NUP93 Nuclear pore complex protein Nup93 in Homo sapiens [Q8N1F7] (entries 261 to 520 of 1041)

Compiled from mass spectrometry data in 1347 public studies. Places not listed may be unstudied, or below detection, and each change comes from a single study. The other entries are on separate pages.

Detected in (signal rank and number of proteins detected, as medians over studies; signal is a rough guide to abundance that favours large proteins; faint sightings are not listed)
• iPSC-derived cardiomyocyte differentiation culture | #610 of 4400 (1 study)
• LOUCY cells | #560 of 3600 (1 study)
• ACH-3P cells | #470 of 2600 (1 study)
• Calu-3 cells | #800 of 7400 (2 studies, 370 to 1200)
• GAMG cells | #780 of 7000 (2 studies, 660 to 900)
• HEK293T cells (Homo sapiens with Human immunodeficiency virus 1) | #260 of 800 (1 study)
• MNT-1 cells | #710 of 5800 (2 studies, 610 to 810)
• HEK293T cells (Homo sapiens with Severe acute respiratory syndrome coronavirus 2) | #680 of 5200 (1 study)
• renal proximal tubular epithelial cells (Homo sapiens with BK polyomavirus) | #810 of 7500 (1 study)
• LUHMES cells | #640 of 4700 (2 studies, 500 to 790)
• UM-UC-3 cells | #600 of 4100 (2 studies, 560 to 650)
• pericytes | #760 of 6500 (1 study)
• endothelial cells | #620 of 4300 (1 study)
• KARPAS-45 cells | #550 of 3400 (1 study)
• ChiPS4 cells | #590 of 3900 (1 study)
• renal proximal tubular epithelial cells | #830 of 7500 (1 study)
• HT-29 cells | #830 of 7500 (5 studies, 660 to 1600)
• induced neurons | #730 of 5900 (5 studies, 460 to 1800)
• NCI-H929 cells | #880 of 8500 (1 study)
• MOLT-16 cells | #560 of 3400 (1 study)
• C1R cells | #460 of 2200 (1 study)
• A2780 cells | #820 of 7300 (3 studies, 600 to 910)
• EGI-1 cells | #730 of 5800 (1 study)
• Mono-Mac-6 cells | #750 of 6000 (1 study)
• prostate tumor orthograft (Homo sapiens with Mus musculus) | #530 of 3000 (1 study)
• intestinal organoid monolayers (Homo sapiens with microbial community) | #780 of 6300 (1 study)
• COR-L24 cells | #900 of 8500 (1 study)
• PC-3 cells | #740 of 5800 (10 studies, middle half 660 to 990)
• Calu-3 cells (Homo sapiens with Severe acute respiratory syndrome coronavirus 2) | #840 of 7400 (4 studies, 220 to 1500)
• 451Lu cells | #620 of 4000 (1 study)
• urothelial cells | #860 of 7500 (1 study)
• MRC-5 cells | #680 of 4700 (2 studies, 630 to 730)
• endothelial colony forming cells | #900 of 8300 (1 study)
• PEER cells | #580 of 3400 (1 study)
• A549 cells | #790 of 6300 (28 studies, middle half 490 to 980)
• D283 Med cells | #980 of 9600 (1 study)
• lentoid bodies | #930 of 8700 (1 study)
• HUVEC-CS cells | #770 of 5900 (1 study)
• KM12SM cells | #820 of 6700 (1 study)
• LNCaP cells | #710 of 5000 (8 studies, middle half 490 to 910)
• T24 cells | #670 of 4400 (4 studies, 200 to 1100)
• H4 neuroglioma cells | #590 of 3500 (1 study)
• cerebral organoids | #770 of 5700 (8 studies, middle half 620 to 900)
• cortical organoids | #710 of 4900 (4 studies, 540 to 1000)
• placental villi (Homo sapiens with Zika virus) | #580 of 3200 (1 study)
• urothelial cells (Homo sapiens with BK polyomavirus) | #880 of 7500 (1 study)
• SiHa cells | #390 of 1400 (1 study)
• SK-MEL-2 cells | #840 of 6600 (1 study)
• A375 cells | #790 of 5900 (14 studies, middle half 660 to 900)
• ES-2 cells | #720 of 4800 (1 study)
• JSQ-3 cells | #590 of 3300 (1 study)
• liver sinusoidal endothelial cells | #860 of 6800 (1 study)
• HFF-1 cells (Homo sapiens with Human betaherpesvirus 5) | #740 of 5100 (1 study)
• NCI-H660 cells | #1000 of 9500 (1 study)
• placenta barrier model | #880 of 7000 (1 study)
• aortic endothelial cells | #820 of 6100 (2 studies, 660 to 980)
• pancreatic neuroendocrine neoplasm | #880 of 7000 (1 study)
• testis | #650 of 3900 (2 studies, 95 to 1200)
• HUVEC | #850 of 6500 (5 studies, 500 to 1100)
• CD34+ hematopoietic stem/progenitor cells | #880 of 7000 (1 study)
• brain organoids (Homo sapiens with Oropouche virus) | #760 of 5200 (1 study)
• ARPE-19 cells | #860 of 6600 (2 studies, 500 to 1200)
• pancreatic duct-like organoids | #760 of 5200 (2 studies, 660 to 870)
• myospheres | #530 of 2500 (1 study)
• SeAx cells | #630 of 3500 (1 study)
• CD34+ bone marrow cells | #680 of 4100 (1 study)
• OV81.2 cells | #910 of 7200 (1 study)
• MOLM-13 cells | #750 of 4800 (4 studies, 540 to 900)
• astrocytes | #680 of 4000 (3 studies, 550 to 1400)
• memory T cells | #800 of 5500 (1 study)
• low-grade serous ovarian cancer cells | #630 of 3400 (1 study)
• Ewing sarcoma cells | #920 of 7300 (1 study)
• VCaP cells | #860 of 6300 (2 studies, 540 to 1200)
• brain microvascular endothelial cells | #760 of 4900 (5 studies, 640 to 840)
• placental villi | #620 of 3200 (1 study)
• SW620 cells | #770 of 5000 (6 studies, 520 to 1000)
• pelvis bone marrow | #810 of 5500 (1 study)
• A431 cells | #860 of 6200 (4 studies, 690 to 2100)
• LM3 cells | #800 of 5300 (1 study)
• MM6 cells | #850 of 5900 (1 study)
• RMG-1 cells | #560 of 2500 (1 study)
• ovarian carcinoma | #730 of 4400 (1 study)
• fibroblasts | #840 of 5700 (6 studies, 510 to 1500)
• ACHN cells | #650 of 3400 (1 study)
• BT-20 cells | #860 of 6000 (2 studies, 310 to 1400)
• VM-Cub-1 cells | #540 of 2400 (1 study)
• HL-60 cells | #760 of 4600 (6 studies, 210 to 880)
• Huh1 cells | #860 of 5900 (2 studies, 420 to 1300)
• MV4-11 cells | #890 of 6300 (6 studies, 520 to 1200)
• KMS-34 cells | #770 of 4700 (1 study)
• MDA-MB-231 cells | #740 of 4300 (38 studies, middle half 500 to 990)
• HepG2 cells | #860 of 5800 (21 studies, middle half 660 to 970)
• dermal lymphatic endothelial cells | #780 of 4600 (1 study)
• U-87 MG cells | #820 of 5200 (4 studies, 480 to 1400)
• glioma stem cells | #960 of 7000 (3 studies, 770 to 1100)
• IGROV1 cells | #820 of 5200 (1 study)
• Huh7 xenograft tumor (Homo sapiens with Mus musculus) | #760 of 4400 (1 study)
• lymphoma cell lines | #1100 of 9100 (1 study)
• HFE cells | #470 of 1700 (1 study)
• HSB-2 cells | #660 of 3300 (1 study)
• PeTa cells | #700 of 3700 (1 study)
• Ishikawa cells | #850 of 5400 (2 studies, 570 to 1100)
• SW48 cells | #680 of 3400 (1 study)
• Caco-2 cells | #840 of 5200 (5 studies, 410 to 930)
• 22Rv1 cells | #830 of 5100 (9 studies, middle half 580 to 1200)
• bile duct | #800 of 4600 (1 study)
• SK-MEL-239 cells | #800 of 4700 (1 study)
• N/TERT keratinocytes | #800 of 4700 (1 study)
• MO3.13 cells | #500 of 1800 (4 studies, 360 to 1100)
• OVCAR-3 cells | #1100 of 8700 (2 studies, 1000 to 1200)
• SUIT-2.028 cells | #490 of 1700 (1 study)
• WPMY-1 cells | #650 of 3100 (1 study)
• transplanted colon organoids | #810 of 4700 (1 study)
• melanoma | #1000 of 7300 (3 studies, 540 to 1800)
• HBEC3-KT cells | #800 of 4600 (1 study)
• AGS cells | #860 of 5300 (3 studies, 760 to 950)
• OVCAR-8 cells | #920 of 6000 (3 studies, 97 to 990)
• nasal mucosa | #750 of 4000 (1 study)
• pericytes (Homo sapiens with Human immunodeficiency virus 1 with Severe acute respiratory syndrome coronavirus 2) | #960 of 6500 (1 study)
• BE(2)-C cells | #880 of 5400 (2 studies, 660 to 1100)
• midbrain organoids | #790 of 4400 (2 studies, 440 to 1100)
• MKL-1 cells (Homo sapiens with Merkel cell polyomavirus) | #750 of 3900 (1 study)
• 2102Ep cells | #670 of 3200 (1 study)
• VL-17A cells | #930 of 6100 (1 study)
• AC16 cells (Homo sapiens with Severe acute respiratory syndrome coronavirus 2) | #800 of 4400 (1 study)
• LN-229 cells | #530 of 2000 (2 studies, 520 to 550)
• thymus | #670 of 3100 (1 study)
• bone marrow plasma cells | #850 of 4900 (2 studies, 340 to 1300)
• AML cells | #920 of 5800 (4 studies, 420 to 3400)
• glioblastoma cells | #850 of 5000 (6 studies, 310 to 1200)
• RPTEC/TERT1 cells | #700 of 3300 (2 studies, 550 to 850)
• NCM460 cells | #440 of 1300 (1 study)
• ECRF24 cells | #700 of 3300 (1 study)
• PEO1 cells | #960 of 6300 (1 study)
• ALL-SIL cells | #700 of 3300 (1 study)
• A375R cells | #910 of 5600 (1 study)
• valve interstitial cells | #1100 of 7600 (1 study)
• iPSC-derived endothelial cells | #1000 of 6700 (1 study)
• vertebra bone marrow | #910 of 5400 (1 study)
• tumor | #970 of 6200 (1 study)
• NCI-H1650 cells | #710 of 3300 (1 study)
• endometrial organoids | #400 of 1100 (1 study)
• THP-1 cells | #820 of 4400 (20 studies, middle half 570 to 1000)
• H4 cells | #880 of 5100 (1 study)
• HPB-ALL cells | #710 of 3200 (1 study)
• colon organoids | #720 of 3300 (3 studies, 710 to 1100)
• iPSC-derived neurons | #1000 of 6800 (6 studies, 240 to 2500)
• KM12C cells | #1000 of 6800 (1 study)
• UPMD2 cells | #700 of 3200 (1 study)
• NCI-H838 cells | #700 of 3100 (1 study)
• MelJuSo cells | #890 of 5000 (2 studies, 720 to 1100)
• MD55A3 cells | #1100 of 7700 (1 study)
• coronary artery endothelial cells | #860 of 4700 (3 studies, 730 to 2800)
• BPH1 cells | #500 of 1600 (1 study)
• MCF7-TR cells | #710 of 3100 (1 study)
• NCI-H2030 cells | #950 of 5600 (2 studies, 870 to 1000)
• naive T cells | #940 of 5400 (1 study)
• diffuse intrinsic pontine glioma cells | #650 of 2600 (1 study)
• differentiated neural progenitor cells | #990 of 5900 (1 study)
• pericytes (Homo sapiens with Severe acute respiratory syndrome coronavirus 2) | #1000 of 6500 (1 study)
• umbilical vein endothelial cells | #940 of 5400 (5 studies, 800 to 990)
• iPSC-derived astrocytes | #1100 of 6800 (4 studies, 480 to 1600)
• DAOY cells | #1000 of 5900 (2 studies, 980 to 1000)
• iPSC-derived cortical neurons | #960 of 5500 (2 studies, 900 to 1000)
• SK-N-SH cells (Homo sapiens with Severe acute respiratory syndrome coronavirus 2) | #880 of 4600 (1 study)
• KURAMOCHI cells | #930 of 5100 (1 study)
• KGN cells | #830 of 4100 (3 studies, 670 to 980)
• breast cell lines | #630 of 2300 (1 study)
• A431/CCKBR cells | #770 of 3500 (1 study)
• luminal progenitor cells | #1000 of 5800 (1 study)
• SGBS preadipocytes | #670 of 2600 (1 study)
• bone marrow stromal stem cells | #800 of 3700 (1 study)
• LN-18 cells | #620 of 2300 (1 study)
• mobilized peripheral blood CD34+ cells | #1200 of 8300 (1 study)
• peripheral blood leukocytes | #840 of 4100 (1 study)
• intermediate monocytes | #850 of 4100 (1 study)
• pluripotent stem cell-derived neurons | #850 of 4100 (1 study)
• HFFF2 cells | #1100 of 6700 (1 study)
• pelvis | #980 of 5400 (1 study)
• T47D cells | #870 of 4300 (8 studies, middle half 650 to 1100)
• leukemic stem/progenitor cells | #1200 of 7800 (1 study)
• prostate cancer cells | #1100 of 7100 (3 studies, 410 to 1200)
• LNCaP-abl cells | #580 of 1900 (1 study)
• organotypic epidermis | #1100 of 6700 (1 study)
• activated CD4+ T cells | #790 of 3400 (1 study)
• DLD-1 cells | #830 of 3800 (9 studies, middle half 700 to 900)
• iPSC-derived cardiomyocytes | #920 of 4600 (8 studies, middle half 570 to 1000)
• H1975 cells | #750 of 3000 (1 study)
• internal thoracic artery endothelial cells | #750 of 3000 (1 study)
• PL45 cells | #690 of 2500 (1 study)
• MM.1S cells | #1000 of 5600 (8 studies, middle half 650 to 1700)
• NCI-H292 cells | #620 of 2000 (1 study)
• Caki-1 cells | #650 of 2200 (3 studies, 590 to 650)
• SW1710 cells | #700 of 2500 (1 study)
• CuFi-5 cells | #840 of 3700 (1 study)
• H1792 cells | #750 of 2900 (1 study)
• cancer-associated fibroblasts | #1100 of 6700 (2 studies, 500 to 1800)
• epidermal keratinocytes | #760 of 2900 (3 studies, 690 to 850)
• colorectal adenoma | #1000 of 5200 (2 studies, 750 to 1300)
• pancreatic stroma | #1000 of 5300 (1 study)
• skull bone marrow | #920 of 4300 (1 study)
• A549 cells (Homo sapiens with Severe acute respiratory syndrome coronavirus 2) | #890 of 4100 (4 studies, 460 to 1200)
• telencephalic organoids | #1100 of 5900 (1 study)
• Purkinje cells | #820 of 3400 (1 study)
• nasal epithelium ALI culture | #930 of 4300 (1 study)
• lung microvascular endothelial cells | #960 of 4600 (1 study)
• A549-ACE2 cells (Homo sapiens with Severe acute respiratory syndrome-related coronavirus) | #1100 of 5700 (1 study)
• SQ20B cells | #810 of 3200 (1 study)
• 92-1 cells | #770 of 2900 (1 study)
• H292 cells | #580 of 1700 (1 study)
• olfactory mucosa | #820 of 3300 (1 study)
• SK-BR-3 cells | #1100 of 5600 (3 studies, 320 to 1100)
• RT-112 cells | #720 of 2600 (2 studies, 650 to 790)
• WM-266-4 cells | #710 of 2500 (1 study)
• nasal epithelium ALI culture (Homo sapiens with Severe acute respiratory syndrome coronavirus 2) | #940 of 4300 (1 study)
• kidney tubulointerstitium | #1200 of 6800 (1 study)
• MCF10A cells | #970 of 4500 (10 studies, middle half 800 to 1100)
• enteroids | #1100 of 6300 (1 study)
• SK-OV-3 cells | #960 of 4400 (4 studies, 720 to 1500)
• BEAS-2B cells | #1000 of 5100 (2 studies, 660 to 1400)
• AML blasts | #1100 of 5800 (2 studies, 720 to 1500)
• hTERT-BJ-5ta fibroblasts | #700 of 2300 (1 study)
• keratinocytes | #930 of 4100 (6 studies, 490 to 1600)
• HFE145 cells | #710 of 2400 (1 study)
• HaCaT cells | #830 of 3200 (8 studies, middle half 780 to 920)
• Panc-1 cells | #1100 of 5600 (8 studies, middle half 760 to 1300)
• breast tumor | #970 of 4400 (6 studies, 540 to 1200)
• dental pulp stem cells | #970 of 4400 (1 study)
• SUIT-2 cells | #710 of 2300 (2 studies, 670 to 750)
• hepatic stellate cells | #1200 of 6400 (1 study)
• foreskin fibroblasts | #820 of 3000 (3 studies, 290 to 1400)
• ovarian tumor | #1300 of 7300 (3 studies, 800 to 1800)
• hematopoietic stem cells | #880 of 3500 (1 study)
• pancreatic islets | #1000 of 4700 (3 studies, 780 to 1600)
• adipose tissue mast cells | #820 of 3000 (1 study)
• granulosa cells | #950 of 4000 (4 studies, 630 to 1400)
• dermal fibroblasts | #1100 of 5700 (9 studies, middle half 1100 to 1500)
• induced regulatory T cells | #890 of 3500 (1 study)
• ventricular zone | #760 of 2600 (1 study)
• craniopharyngioma | #910 of 3600 (1 study)
• OVSAHO cells | #1100 of 5000 (1 study)
• synovial fibroblasts | #1200 of 6000 (1 study)
• liver metastasis | #1300 of 7000 (1 study)
• BT40 cells | #1000 of 4600 (1 study)
• Caki-2 cells | #880 of 3300 (1 study)
• brainstem organoids | #840 of 3000 (1 study)
• MUTZ-3 cells | #990 of 4200 (1 study)
• liver spheroids | #1200 of 5900 (1 study)
• Hs 766T cells | #750 of 2400 (2 studies, 710 to 790)
• SK-N-BE(2)-C cells | #1100 of 4700 (1 study)
• exocrine pancreas | #1200 of 5800 (2 studies, 1100 to 1300)
• imBMEP-A cells | #910 of 3500 (1 study)
• cardiac organoids | #1100 of 5200 (2 studies, 51 to 2200)
• chronic lymphocytic leukemia cells | #960 of 3800 (3 studies, 830 to 960)
• adrenal gland | #1200 of 6300 (3 studies, 850 to 2200)
• MCF-7 cells | #1100 of 4600 (32 studies, middle half 700 to 1400)
• SCC61 cells | #890 of 3300 (1 study)
• MKN45 cells | #770 of 2400 (1 study)
• C-33 A cells | #580 of 1400 (1 study)
• regulatory T cells | #870 of 3100 (1 study)